Glycine max LOC100817949 D-3-phosphoglycerate dehydrogenase

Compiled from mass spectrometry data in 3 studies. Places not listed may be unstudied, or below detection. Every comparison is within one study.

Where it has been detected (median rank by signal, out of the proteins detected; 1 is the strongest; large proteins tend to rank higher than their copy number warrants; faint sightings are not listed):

radicle [no. 840 of 3100 (1 study)]
leaf [no. 900 of 1900 (1 study)]
root [no. 2500 of 5500 (1 study)]

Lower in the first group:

radicles of germinating soybean seeds; 50 mM CaCl2 vs water: 2.3× (n=3)
roots including hypocotyl of 4-day-old soybean seedlings, cultivar Enrei; flooding (2 days) vs non-flooded, in wild type: 2.2× (n=3)